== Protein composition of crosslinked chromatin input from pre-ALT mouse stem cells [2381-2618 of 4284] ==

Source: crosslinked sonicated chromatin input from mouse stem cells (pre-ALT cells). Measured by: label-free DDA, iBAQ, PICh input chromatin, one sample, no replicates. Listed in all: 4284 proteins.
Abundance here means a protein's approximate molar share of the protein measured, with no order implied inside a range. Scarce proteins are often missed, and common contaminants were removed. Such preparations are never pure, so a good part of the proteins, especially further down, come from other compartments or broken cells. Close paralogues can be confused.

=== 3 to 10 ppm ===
gene,accession,protein name,usual location
4933430I17Rik,F6UZS4,RIKEN cDNA 4933430I17 gene,
Abcf3,Q8K268,ATP-binding cassette sub-family F member 3,
Acbd3,Q8BMP6,Golgi resident protein GCP60,Golgi and mitochondrion
Acsl3,Q9CZW4,Fatty acid CoA ligase Acsl3,mitochondrion and peroxisome
Agpat5,Q9D1E8,1-acyl-sn-glycerol-3-phosphate acyltransferase epsilon,endoplasmic reticulum and nucleus
Ahnak,E9Q616,AHNAK nucleoprotein,
Akr1b8/Akr1b7,P45377,Aldose reductase-related protein 2,cytoplasm
Aldh6a1,Q9EQ20,"Methylmalonate-semialdehyde/malonate-semialdehyde dehydrogenase [acylating], mitochondrial",mitochondrion
Anapc5,Q8BTZ4,Anaphase-promoting complex subunit 5,nucleus and cytoplasm
Ankmy2,Q3TPE9,Ankyrin repeat and MYND domain-containing protein 2,cell projection and cilium
Ankzf1,Q80UU1,tRNA endonuclease ANKZF1,cytoplasm
Anxa3,O35639,Annexin A3,
Anxa5,P48036,Annexin A5,
Ap1s2,Q9DB50,AP-1 complex subunit sigma-2,Golgi and cytoplasmic vesicle membrane
Ap2a2,P17427,AP-2 complex subunit alpha-2,cell membrane and membrane
Ap3m1,Q9JKC8,AP-3 complex subunit mu-1,Golgi and cytoplasmic vesicle membrane
Apmap,Q9D7N9,Adipocyte plasma membrane-associated protein,membrane
Appl1,Q8K3H0,DCC-interacting protein 13-alpha,early endosome membrane and nucleus
Arhgef18,Q6P9R4,Rho guanine nucleotide exchange factor 18,cytoplasm and cytoskeleton
Arrb2,Q91YI4,Beta-arrestin-2,cytoplasm and nucleus
Bak1,O08734,Bcl-2 homologous antagonist/killer,mitochondrion
Banp,Q8VBU8,Protein BANP,nucleus and cytoplasm
Baz1b,Q9Z277,Tyrosine-protein kinase BAZ1B,nucleus
Bcas2,Q9D287,Pre-mRNA-splicing factor SPF27,nucleus and nucleolus
Blvra,Q9CY64,Biliverdin reductase A,cytoplasm and cytosol
Bola1,Q9D8S9,BolA-like protein 1,mitochondrion
Bud31,Q6PGH1,Protein BUD31 homolog,nucleus
Bysl,O54825,Bystin,cytoplasm and nucleus
C1qbp,O35658,"Complement component 1 Q subcomponent-binding protein, mitochondrial",mitochondrion and nucleus
Cab39,Q06138,Calcium-binding protein 39,cytoplasm
Camsap3,Q80VC9,Calmodulin-regulated spectrin-associated protein 3,cytoplasm and cytoskeleton
Ccdc86,Q9JJ89,Coiled-coil domain-containing protein 86,nucleus and chromosome
Ccnb1,P24860,G2/mitotic-specific cyclin-B1,cytoplasm and nucleus
Cdc123,Q8CII2,Translation initiation factor eIF2 assembly protein,cytoplasm
Cdc42ep4,Q9JM96,Cdc42 effector protein 4,endomembrane system and cytoplasm
Cdk5rap3,Q99LM2,CDK5 regulatory subunit-associated protein 3,endoplasmic reticulum and cytoplasm
Cdkn2aip,Q8BI72,CDKN2A-interacting protein,nucleus and nucleoplasm
Cebpz,P53569,CCAAT/enhancer-binding protein zeta,nucleus
Celf1,P28659,CUGBP Elav-like family member 1,nucleus and cytoplasm
Cep55,Q8BT07,Centrosomal protein of 55 kDa,cytoplasm and cytoskeleton
Cert1,Q9EQG9,Ceramide transfer protein,cytoplasm and Golgi
Cggbp1,Q8BHG9,CGG triplet repeat-binding protein 1,nucleus
Cgn,P59242,Cingulin,cell junction and tight junction
Champ1,Q8K327,Chromosome alignment-maintaining phosphoprotein 1,nucleus and chromosome
Chp1,P61022,Calcineurin B homologous protein 1,nucleus and cytoplasm
Clasp1,Q80TV8,CLIP-associating protein 1,cytoplasm and cytoskeleton
Clp1,Q99LI9,Polyribonucleotide 5'-hydroxyl-kinase Clp1,nucleus
Clptm1,Q8VBZ3,Putative lipid scramblase CLPTM1,membrane
Clybl,Q8R4N0,"Citramalyl-CoA lyase, mitochondrial",mitochondrion
Cog6,Q8R3I3,Conserved oligomeric Golgi complex subunit 6,Golgi
Commd4,Q9CQ02,COMM domain-containing protein 4,cytoplasm and nucleus
Cope,O89079,Coatomer subunit epsilon,cytoplasm and Golgi
Cops7a,Q9CZ04,COP9 signalosome complex subunit 7a,cytoplasm and nucleus
Cpsf4,Q8BQZ5,Cleavage and polyadenylation specificity factor subunit 4,nucleus
Csnk1d,Q9DC28,Casein kinase I isoform delta,cytoplasm and nucleus
Cwc25,Q9DBF7,Pre-mRNA-splicing factor CWC25 homolog,nucleus
Dbr1,Q923B1,Lariat debranching enzyme,nucleus
Dcaf13,Q6PAC3,DDB1- and CUL4-associated factor 13,nucleus and nucleolus
Dctn1,O08788,Dynactin subunit 1,cytoplasm and cytoskeleton
Dctn4,Q8CBY8,Dynactin subunit 4,cytoplasm and cytoskeleton
Dctpp1,Q9QY93,dCTP pyrophosphatase 1,cytoplasm and cytosol
Ddx10,Q80Y44,Probable ATP-dependent RNA helicase DDX10,cytoplasm and nucleus
Dnajb11,Q99KV1,DnaJ homolog subfamily B member 11,endoplasmic reticulum
Dpcd,Q8BPA8,Protein DPCD,
Dppa2,Q9CWH0,Developmental pluripotency-associated protein 2,nucleus
Dpy30,Q99LT0,Protein dpy-30 homolog,nucleus and Golgi
Dsp,E9Q557,Desmoplakin,cell junction and desmosome
Epn2,Q8CHU3,Epsin-2,cytoplasm
Epop,Q7TNS8,Elongin BC and Polycomb repressive complex 2-associated protein,nucleus and chromosome
Fah,P35505,Fumarylacetoacetase,
Fbxl19,Q6PB97,F-box/LRR-repeat protein 19,
Fcsk,Q7TMC8,L-fucose kinase,
Fsd1,Q7TPM6,Fibronectin type III and SPRY domain-containing protein 1,cytoplasm and cytoskeleton
Ftsj1,Q8CBC7,tRNA (cytidine(32)/guanosine(34)-2'-O)-methyltransferase,cytoplasm and nucleus
Fyttd1,Q91Z49,UAP56-interacting factor,nucleus and nucleoplasm
Gapvd1,Q6PAR5,GTPase-activating protein and VPS9 domain-containing protein 1,membrane and endosome
Gcna,A0A1D9BZF0,Germ cell nuclear acidic protein,chromosome and nucleus
Gk/Gk2,Q64516,Glycerol kinase,mitochondrion and nucleus
Gnl3l,Q6PGG6,Guanine nucleotide-binding protein-like 3-like protein,nucleus and nucleolus
Gnpat,P98192,Dihydroxyacetone phosphate acyltransferase,peroxisome
Gosr2,O35166,Golgi SNAP receptor complex member 2,Golgi and endoplasmic reticulum
Gss,P51855,Glutathione synthetase,
Hdhd2,Q3UGR5,Haloacid dehalogenase-like hydrolase domain-containing protein 2,
Hectd1,Q69ZR2,E3 ubiquitin-protein ligase HECTD1,
Hexb,P20060,Beta-hexosaminidase subunit beta,lysosome and cytoplasmic vesicle
Hint3,Q9CPS6,Adenosine 5'-monophosphoramidase HINT3,cytoplasm and nucleus
Hnrnpr,Q8VHM5,Heterogeneous nuclear ribonucleoprotein Q,
Hspbp1,Q99P31,Hsp70-binding protein 1,
Ints5,Q8CHT3,Integrator complex subunit 5,nucleus and cytoplasm
Ints9,Q8K114,Integrator complex subunit 9,nucleus and cytoplasm
Iqcb1,Q8BP00,IQ calmodulin-binding motif-containing protein 1,cytoplasm and cytoskeleton
Itfg2,Q91WI7,KICSTOR complex protein ITFG2,lysosome
Jarid2,Q62315,Protein Jumonji,nucleus
Khdc4,Q3TCX3,KH homology domain-containing protein 4,nucleus and cytoplasm
Kif13b,A0A286YCV9,Kinesin family member 13B,
Kif15,Q6P9L6,Kinesin-like protein KIF15,cytoplasm and cytoskeleton
Kif4,P33174,Chromosome-associated kinesin KIF4,nucleus and chromosome
Kntc1,Q8C3Y4,Kinetochore-associated protein 1,cytoplasm and nucleus
Krt19,P19001,"Keratin, type I cytoskeletal 19",
Lancl2,Q9JJK2,LanC-like protein 2,nucleus and cytoplasm
Larp7,Q05CL8,La-related protein 7,nucleus and nucleoplasm
Lrrc57,Q9D1G5,Leucine-rich repeat-containing protein 57,membrane
Lyar,Q08288,Cell growth-regulating nucleolar protein,nucleus and nucleolus
Lyplal1,Q3UFF7,Lysophospholipase-like protein 1,cytoplasm and cytosol
Mafg/Mafk,O54790,Transcription factor MafG,nucleus
Mark2,Q05512,Serine/threonine-protein kinase MARK2,cell membrane and lateral cell membrane
Mgmt,P26187,Methylated-DNA--protein-cysteine methyltransferase,nucleus
Morc2a,Q69ZX6,ATPase MORC2A,nucleus and cytoplasm
Morf4l1,P60762,Mortality factor 4-like protein 1,nucleus
Mreg,Q6NVG5,Melanoregulin,apical cell membrane and melanosome membrane
Mrpl3,Q99N95,Large ribosomal subunit protein uL3m,mitochondrion
Mrps2,Q924T2,Small ribosomal subunit protein uS2m,mitochondrion
Mrps7,Q80X85,Small ribosomal subunit protein uS7m,mitochondrion
Msra,Q9D6Y7,Mitochondrial peptide methionine sulfoxide reductase,mitochondrion and cytoplasm
Mtarc2,Q922Q1,Mitochondrial amidoxime reducing component 2,mitochondrion and peroxisome
Myh11,O08638,Myosin-11,melanosome and cytoplasm
Myo1b,P46735,Unconventional myosin-Ib,
N4bp1,Q6A037,NEDD4-binding protein 1,cytoplasm and cytosol
Ncapg,E9PWG6,"Non-SMC condensin I complex, subunit G",
Ncbp3,Q8BZR9,Nuclear cap-binding protein subunit 3,nucleus and cytoplasm
Nck1,Q99M51,SH2/SH3 adapter protein Nck1,cytoplasm and endoplasmic reticulum
Ndc1,Q8VCB1,Nucleoporin NDC1,nucleus and nuclear pore complex
Nectin2,P32507,Nectin-2,cell membrane
Nfatc2ip,O09130,NFATC2-interacting protein,nucleus and cytoplasm
Ngdn,Q9DB96,Neuroguidin,nucleus and nucleolus
Nifk,Q91VE6,MKI67 FHA domain-interacting nucleolar phosphoprotein,nucleus and nucleolus
Nme3,Q9WV85,Nucleoside diphosphate kinase 3,mitochondrion and cytoplasm
Noc4l,Q8BHY2,Nucleolar complex protein 4 homolog,nucleus and nucleolus
Nrdc,Q8BHG1,Nardilysin,mitochondrion and cell projection
Nt5c,Q9JM14,"5'(3')-deoxyribonucleotidase, cytosolic type",cytoplasm
Nudt9,Q8BVU5,"ADP-ribose pyrophosphatase, mitochondrial",mitochondrion
Nup188,Q6ZQH8,Nucleoporin NUP188,nucleus and nuclear pore complex
Nup54,Q8BTS4,Nuclear pore complex protein Nup54,nucleus and nuclear pore complex
Orc2,Q60862,Origin recognition complex subunit 2,nucleus
Osbpl9,A2A8Z1,Oxysterol-binding protein-related protein 9,late endosome membrane and Golgi
Pak1,O88643,Serine/threonine-protein kinase PAK 1,cytoplasm and cell junction
Pdcl3,Q8BVF2,Phosducin-like protein 3,cytoplasm and perinuclear region
Pdhx,Q8BKZ9,"Pyruvate dehydrogenase protein X component, mitochondrial",mitochondrion
Pdlim7,Q3TJD7,PDZ and LIM domain protein 7,cytoplasm and cytoskeleton
Pds5b,Q4VA53,Sister chromatid cohesion protein PDS5 homolog B,nucleus
Pex16,Q91XC9,Peroxisomal membrane protein PEX16,peroxisome
Pik3r4,Q8VD65,Phosphoinositide 3-kinase regulatory subunit 4,late endosome and cytoplasmic vesicle
Pkp2,Q9CQ73,Plakophilin-2,nucleus and cell junction
Pld3,O35405,5'-3' exonuclease PLD3,endoplasmic reticulum and lysosome
Plod1,Q9R0E2,"Procollagen-lysine,2-oxoglutarate 5-dioxygenase 1",rough endoplasmic reticulum membrane
Polb,Q8K409,DNA polymerase beta,nucleus and cytoplasm
Polr1f,Q78WZ7,DNA-directed RNA polymerase I subunit RPA43,nucleus and nucleolus
Polr3c,Q9D483,DNA-directed RNA polymerase III subunit RPC3,nucleus
Pou3f1,P21952,"POU domain, class 3, transcription factor 1",nucleus
Ppan,Q91YU8,Suppressor of SWI4 1 homolog,nucleus and nucleolus
Ppfia1,B2RXQ2,Ppfia1 protein,
Prim2,P33610,DNA primase large subunit,
Prkacb/Prkaca,P68181,cAMP-dependent protein kinase catalytic subunit beta,cytoplasm and cell membrane
Prkag1/Prkag2,O54950,5'-AMP-activated protein kinase subunit gamma-1,
Prkra,Q9WTX2,Interferon-inducible double-stranded RNA-dependent protein kinase activator A,cytoplasm and perinuclear region
Prkrip1,Q9CWV6,PRKR-interacting protein 1,nucleus and nucleolus
Psmd10,Q9Z2X2,26S proteasome non-ATPase regulatory subunit 10,cytoplasm and nucleus
Ptbp2,Q91Z31,Polypyrimidine tract-binding protein 2,nucleus
Ptcd3,Q14C51,Small ribosomal subunit protein mS39,mitochondrion
Pum2,Q80U58,Pumilio homolog 2,cytoplasm and cytoplasmic granule
Q9D7E4,Q9D7E4,UPF0449 protein C19orf25 homolog,
Rab11fip1,Q9D620,Rab11 family-interacting protein 1,recycling endosome and cytoplasmic vesicle
Rab27a,Q9ERI2,Ras-related protein Rab-27A,membrane and melanosome
Rabep2,Q91WG2,Rab GTPase-binding effector protein 2,cytoplasm and early endosome
Rabl6,Q5U3K5,Rab-like protein 6,nucleus and cytoplasm
Rae1,Q8C570,mRNA export factor,cytoplasm and nucleus
Rbm4,Q8C7Q4,RNA-binding protein 4,nucleus and nucleolus
Rela,Q04207,Transcription factor p65,nucleus and cytoplasm
Rex2,A2AWF2,Reduced expression 2,
Rfc1,P35601,Replication factor C subunit 1,nucleus
Rfx1,P48377,MHC class II regulatory factor RFX1,nucleus
Rhot1,Q8BG51,Mitochondrial Rho GTPase 1,mitochondrion
Ripk1,Q60855,Receptor-interacting serine/threonine-protein kinase 1,cytoplasm and cell membrane
Rmdn3,Q3UJU9,Regulator of microtubule dynamics protein 3,mitochondrion and cytoplasm
Rnf220,Q6PDX6,E3 ubiquitin-protein ligase Rnf220,cytoplasm and nucleus
Rps6kb1,Q8BSK8,Ribosomal protein S6 kinase beta-1,cytoplasm and synapse
Rrp7a,Q9D1C9,Ribosomal RNA-processing protein 7 homolog A,nucleus and nucleolus
Rybp,Q8CCI5,RING1 and YY1-binding protein,nucleus and cytoplasm
Sap130,Q8BIH0,Histone deacetylase complex subunit SAP130,nucleus
Sbno1,Q689Z5,Protein strawberry notch homolog 1,nucleus
Scfd1,Q8BRF7,Sec1 family domain-containing protein 1,cytoplasm and endoplasmic reticulum
Sec24a,Q3U2P1,Protein transport protein Sec24A,cytoplasmic vesicle and copii-coated vesicle membrane
Sec24b,Q80ZX0,"SEC24 homolog B, COPII coat complex component",
Sgf29,Q9DA08,SAGA-associated factor 29,nucleus
Shcbp1,Q9Z179,SHC SH2 domain-binding protein 1,midbody and cytoplasm
Skic2,Q6NZR5,Superkiller complex protein 2,nucleus and cytoplasm
Skp2,Q9Z0Z3,S-phase kinase-associated protein 2,cytoplasm and nucleus
Skt,A2AQ25,Sickle tail protein,cytoplasm and cytoskeleton
Slc7a3,P70423,Cationic amino acid transporter 3,cell membrane
Slirp,Q9D8T7,"SRA stem-loop-interacting RNA-binding protein, mitochondrial",mitochondrion and nucleus
Slu7,Q8BHJ9,Pre-mRNA-splicing factor SLU7,nucleus and cytoplasm
Smad4,P97471,Mothers against decapentaplegic homolog 4,cytoplasm and nucleus
Smchd1,Q6P5D8,Structural maintenance of chromosomes flexible hinge domain-containing protein 1,chromosome
Snap47,Q8R570,Synaptosomal-associated protein 47,endomembrane system and cytoplasm
Spc24,Q9D083,Kinetochore protein Spc24,nucleus and chromosome
Spryd4,Q91WK1,SPRY domain-containing protein 4,
Srgap2,Q91Z67,SLIT-ROBO Rho GTPase-activating protein 2,cell membrane and cell projection
Stk4,Q9JI11,Serine/threonine-protein kinase 4,cytoplasm and nucleus
Strn3,Q9ERG2,Striatin-3,cytoplasm and membrane
Strn4,P58404,Striatin-4,cytoplasm and membrane
Surf6,P70279,Surfeit locus protein 6,nucleus and nucleoplasm
Swap70,Q6A028,Switch-associated protein 70,cytoplasm and cell membrane
Swi5,Q8K3D3,DNA repair protein SWI5 homolog,nucleus
Taf5l,Q91WQ5,TAF5-like RNA polymerase II p300/CBP-associated factor-associated factor 65 kDa subunit 5L,nucleus
Taf6,Q62311,Transcription initiation factor TFIID subunit 6,nucleus
Tbl1xr1,Q8BHJ5,F-box-like/WD repeat-containing protein TBL1XR1,nucleus
Tfdp1,Q08639,Transcription factor Dp-1,nucleus and cytoplasm
Tigar,Q8BZA9,"Fructose-2,6-bisphosphatase TIGAR",cytoplasm and nucleus
Timeless,Q9R1X4,Protein timeless homolog,nucleus and chromosome
Tm9sf3,Q9ET30,Transmembrane 9 superfamily member 3,membrane
Tm9sf4,Q8BH24,Transmembrane 9 superfamily member 4,membrane and Golgi
Tmem209,Q8BRG8,Transmembrane protein 209,membrane and nucleus
Traf4,Q61382,TNF receptor-associated factor 4,cytoplasm and nucleus
Trmt11,Q9CWH5,tRNA (guanine(10)-N(2))-methyltransferase TRMT11,cytoplasm
Tsfm,Q9CZR8,"Elongation factor Ts, mitochondrial",mitochondrion
Tssc4,Q9JHE7,U5 small nuclear ribonucleoprotein TSSC4,nucleus and cytoplasm
Ttc5,Q99LG4,Tetratricopeptide repeat protein 5,nucleus and cytoplasm
Ttf2,Q5NC05,Transcription termination factor 2,cytoplasm and nucleus
Ttk,P35761,Dual specificity protein kinase TTK,
Ubr2,Q6WKZ8,E3 ubiquitin-protein ligase UBR2,nucleus and chromosome
Uck1,P52623,Uridine-cytidine kinase 1,
Unc119,Q9Z2R6,Protein unc-119 homolog A,cytoplasm and cytoskeleton
Ung,P97931,Uracil-DNA glycosylase,mitochondrion and nucleus
Urod,P70697,Uroporphyrinogen decarboxylase,cytoplasm and cytosol
Usp38,Q8BW70,Ubiquitin carboxyl-terminal hydrolase 38,cytoplasm and nucleus
Usp39,Q3TIX9,Ubiquitin carboxyl-terminal hydrolase 39,nucleus
Usp48,Q3V0C5,Ubiquitin carboxyl-terminal hydrolase 48,cytoplasm and nucleus
Usp8,Q80U87,Ubiquitin carboxyl-terminal hydrolase 8,cytoplasm and nucleus
Vps33b,P59016,Vacuolar protein sorting-associated protein 33B,late endosome membrane and lysosome
Vps51,Q3UVL4,Vacuolar protein sorting-associated protein 51 homolog,Golgi and recycling endosome
Wdr75,Q3U821,WD repeat-containing protein 75,nucleus and nucleolus
Zc3h11a,Q6NZF1,Zinc finger CCCH domain-containing protein 11A,nucleus
Zgrf1,Q0VGT4,5'-3' DNA helicase ZGRF1,nucleus
Zmiz2,Q8CIE2,Zinc finger MIZ domain-containing protein 2,nucleus
Znf593,Q9DB42,Zinc finger protein 593,nucleus and nucleolus
Znf638,Q61464,Zinc finger protein 638,nucleus
Zng1,Q8VEH6,Zinc-regulated GTPase metalloprotein activator 1,nucleus
Zw10,O54692,Centromere/kinetochore protein zw10 homolog,cytoplasm and endoplasmic reticulum